Francisella tularensis FTN_0854, Amidinotransferase

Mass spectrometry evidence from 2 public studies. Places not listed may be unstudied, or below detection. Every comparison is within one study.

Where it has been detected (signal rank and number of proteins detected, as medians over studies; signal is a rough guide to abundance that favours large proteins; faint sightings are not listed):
cultured cells	rank 250 of 1300 (1 study)

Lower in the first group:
membrane-enriched fraction of Francisella tularensis subsp. novicida U112 cultures | lpxD1 null mutant vs wild type, both at 18 °C | 1.9x (n=3)
membrane-enriched fraction of Francisella tularensis subsp. novicida U112 cultures | lpxD1 null mutant vs wild type, both at 25 °C | 1.7x (n=3)